## Zymomonas mobilis ZMO1412 Transcriptional regulator, MucR family

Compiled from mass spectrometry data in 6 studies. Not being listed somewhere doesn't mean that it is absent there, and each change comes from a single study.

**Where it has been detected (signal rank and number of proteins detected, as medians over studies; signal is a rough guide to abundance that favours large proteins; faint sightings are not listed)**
- cultured cells: no. 340 of 1500 (6 studies, 110 to 440)

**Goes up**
- Zymomonas mobilis ZM4 cultures grown anaerobically; 25% hydrolysate vs minimal medium: 2.4× (n=3)
- Zymomonas mobilis ZM4 cultures grown anaerobically; 50% hydrolysate vs minimal medium: 2.5× (n=3)
- Zymomonas mobilis ZM4 cultures grown anaerobically; 100% hydrolysate vs minimal medium: 2.1× (n=3)